== Proteome of neural progenitor cells sorted from the embryonic mouse lateral ganglionic eminence [1-266 of 1066] ==

Neural progenitor cells (CD133-positive, CD24-negative) were sorted from the lateral ganglionic eminence of mouse embryos at day 17.5. The embryos carried a doxycycline-inducible histone H2B-GFP transgene that was switched on briefly at day 9.5. Because the label is diluted with each division, cells that kept the most GFP are slowly dividing and cells that lost it are rapidly dividing. This page combines all of the sorted fractions, slow and fast, into a single progenitor profile.

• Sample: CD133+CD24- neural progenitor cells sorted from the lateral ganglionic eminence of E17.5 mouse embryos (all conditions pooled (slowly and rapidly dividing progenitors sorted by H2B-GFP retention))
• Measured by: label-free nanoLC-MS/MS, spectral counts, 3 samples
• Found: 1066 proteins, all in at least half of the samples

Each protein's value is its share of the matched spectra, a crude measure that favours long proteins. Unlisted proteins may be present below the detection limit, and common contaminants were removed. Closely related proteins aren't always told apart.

1. Tubb4b	1%
2. Hsp90ab1	0.87%
3. Tuba1b	0.86%
4. Dync1h1	0.84%
5. Hspa8	0.79%
6. Vim	0.69%
7. Actb	0.68%
8. Fasn	0.66%
9. Myh10	0.65%
10. H2bc4	0.61%
11. Dpysl2	0.61%
12. Eef1a1	0.6%
13. H4c1	0.59%
14. Eef2	0.56%
15. Cltc	0.55%
16. Hnrnpk	0.54%
17. Lmnb1	0.52%
18. Nes	0.52%
19. Vcp	0.5%
20. Hsp90aa1	0.5%
21. Pkm	0.49%
22. Uba1	0.49%
23. Atp5f1b	0.46%
24. Ddx5	0.43%
25. Flna	0.43%
26. Hsp90b1	0.4%
27. Nasp	0.4%
28. Atp5f1a	0.37%
29. Fabp7	0.36%
30. Phgdh	0.36%
31. Eif4a1	0.35%
32. Matr3	0.35%
33. Hnrnpa2b1	0.34%
34. Cct8	0.34%
35. Ywhae	0.33%
36. Ddx3x	0.32%
37. Pabpc1	0.32%
38. Dhx9	0.32%
39. Cct2	0.32%
40. Aldh1l1	0.32%
41. Mcm6	0.32%
42. Mcm7	0.32%
43. Hspd1	0.32%
44. Map1b	0.31%
45. Hspa5	0.31%
46. Pdia3	0.3%
47. Ncl	0.29%
48. Gdi2	0.29%
49. Hnrnpu	0.29%
50. P4hb	0.29%
51. Rps3	0.28%
52. Hnrnpr	0.28%
53. Tcp1	0.27%
54. Kpnb1	0.26%
55. Ipo5	0.26%
56. Cct3	0.26%
57. Cct6a	0.26%
58. Nedd4	0.26%
59. Trim28	0.26%
60. Hnrnpa1	0.25%
61. Tubb5	0.25%
62. Hnrnpm	0.25%
63. Eef1g	0.25%
64. Dars1	0.24%
65. Cand1	0.24%
66. Tkt	0.24%
67. Rpl4	0.24%
68. Paics	0.24%
69. Mcm4	0.24%
70. H1-2	0.23%
71. Aco2	0.23%
72. Pygb	0.23%
73. Rps2	0.23%
74. Stip1	0.23%
75. Ran	0.23%
76. Slc25a4	0.23%
77. Ddx17	0.23%
78. Fubp1	0.23%
79. Msn	0.23%
80. Ddx39b	0.22%
81. Smc2	0.22%
82. Rpsa	0.22%
83. Eif3b	0.22%
84. Vdac1	0.22%
85. Hnrnph1	0.22%
86. H2ac4	0.22%
87. Rplp0	0.22%
88. Rcc2	0.21%
89. Acly	0.21%
90. Cct4	0.21%
91. Mcm3	0.21%
92. Glud1	0.21%
93. Rps4x	0.21%
94. Sfpq	0.21%
95. Mcm2	0.21%
96. Pfn1	0.21%
97. Eno1	0.21%
98. Hmgcs1	0.21%
99. Prdx1	0.21%
100. Cse1l	0.21%
101. Hnrnpa3	0.21%
102. Dhx15	0.21%
103. Rpl7a	0.21%
104. Hmgb2	0.2%
105. Ppia	0.2%
106. Hmgb1	0.2%
107. Eef1d	0.2%
108. Calu	0.2%
109. Parp1	0.2%
110. Macroh2a1	0.2%
111. Actn1	0.2%
112. Cs	0.2%
113. Cfl1	0.19%
114. Hsd17b4	0.19%
115. Dbi	0.19%
116. Eif3a	0.19%
117. Hnrnpd	0.19%
118. Serpinh1	0.19%
119. Ywhaz	0.19%
120. Pcbp1	0.19%
121. Cct5	0.19%
122. Pgam1	0.19%
123. Marcks	0.19%
124. Npm1	0.19%
125. Rpl6	0.18%
126. Acot1	0.18%
127. Psmd2	0.18%
128. Xpo1	0.18%
129. Idh2	0.18%
130. Rps11	0.18%
131. Mdh2	0.18%
132. Ddx1	0.18%
133. Stmn1	0.18%
134. Hspa9	0.18%
135. Khsrp	0.18%
136. Ppp2r1a	0.18%
137. Tmpo	0.18%
138. Atxn10	0.18%
139. Septin11	0.18%
140. Oat	0.17%
141. Ptbp1	0.17%
142. Mdh1	0.17%
143. Rps18	0.17%
144. Rps8	0.17%
145. Canx	0.17%
146. Rpn1	0.17%
147. Nsfl1c	0.17%
148. Supt16h	0.17%
149. Eftud2	0.17%
150. Cct7	0.17%
151. Eif3c	0.17%
152. Rpl12	0.17%
153. Rack1	0.17%
154. Fkbp4	0.17%
155. Rps3a	0.17%
156. Calr	0.17%
157. Rpl7	0.17%
158. Aldoc	0.17%
159. Prdx2	0.17%
160. Gapdh	0.17%
161. Copa	0.16%
162. Rps12	0.16%
163. Ssb	0.16%
164. Ilf3	0.16%
165. Aldoa	0.16%
166. Arf1	0.16%
167. Ywhaq	0.16%
168. Hnrnpl	0.16%
169. Rcn1	0.16%
170. Pdia6	0.16%
171. Eif5a	0.16%
172. Chd4	0.16%
173. Vars1	0.16%
174. Psmd11	0.16%
175. Hnrnpc	0.16%
176. Cap1	0.16%
177. Pa2g4	0.15%
178. Rplp2	0.15%
179. Serbp1	0.15%
180. H1-5	0.15%
181. Fkbp3	0.15%
182. Ruvbl1	0.15%
183. Ctnnb1	0.15%
184. Aldh2	0.15%
185. Tuba1a	0.15%
186. Rpl3	0.15%
187. Cnn3	0.15%
188. Ppid	0.15%
189. Eif2s3x	0.15%
190. Snrnp70	0.15%
191. Prmt1	0.15%
192. Anp32a	0.15%
193. Naca	0.14%
194. Tardbp	0.14%
195. Pdia4	0.14%
196. Hdgf	0.14%
197. Psap	0.14%
198. Ckb	0.14%
199. Top2a	0.14%
200. Snrnp200	0.14%
201. H3c1	0.14%
202. Rpa1	0.14%
203. Got2	0.14%
204. Bzw1	0.14%
205. Ipo7	0.14%
206. Pea15	0.14%
207. Nme1	0.14%
208. Flnb	0.14%
209. Prdx6	0.14%
210. H1-4	0.14%
211. Capzb	0.14%
212. Ptges3	0.13%
213. Hnrnpf	0.13%
214. Rbmxl1	0.13%
215. Rps9	0.13%
216. Capza2	0.13%
217. Gtf2i	0.13%
218. Septin9	0.13%
219. Skp1	0.13%
220. Psmc2	0.13%
221. Rbbp4	0.13%
222. Myl6	0.13%
223. G3bp1	0.13%
224. Sptan1	0.13%, detected in 2 of 3
225. Mcm5	0.13%
226. Smc1a	0.13%
227. Psmd3	0.13%
228. Rab11b	0.13%
229. Sf3b1	0.13%
230. Ilf2	0.13%
231. Nap1l1	0.13%
232. Rbbp7	0.13%
233. Nme2	0.13%
234. Septin2	0.13%
235. Syncrip	0.13%
236. Myef2	0.12%
237. Slc25a5	0.12%
238. Mapre1	0.12%
239. Ppa1	0.12%
240. Pcbp2	0.12%
241. Luc7l2	0.12%
242. Rpl23a	0.12%
243. St13	0.12%
244. Rpl14	0.12%
245. Fhl1	0.12%
246. Set	0.12%
247. Usp5	0.12%
248. Rps19	0.12%
249. Rpl13a	0.12%
250. Rps27a	0.12%
251. Snd1	0.12%
252. Ddb1	0.12%
253. Psmd1	0.12%
254. Rbp1	0.12%
255. Rad23b	0.12%
256. Tubb2a	0.12%
257. Tbca	0.12%
258. Rpl10a	0.12%
259. Rpl17	0.12%
260. Api5	0.12%
261. Rpl18a	0.12%
262. Gart	0.11%
263. Gnai2	0.11%
264. Umps	0.11%
265. Idh1	0.11%
266. Rpl9	0.11%

Radial glial and progenitor markers rank high, among them vimentin, nestin and brain fatty acid-binding protein (Fabp7). The DNA replication licensing proteins MCM6 and MCM7 also rank high, as expected for cycling progenitors. Spectral counting tends to favour very large proteins, which helps explain why cytoplasmic dynein heavy chain ranks near the top.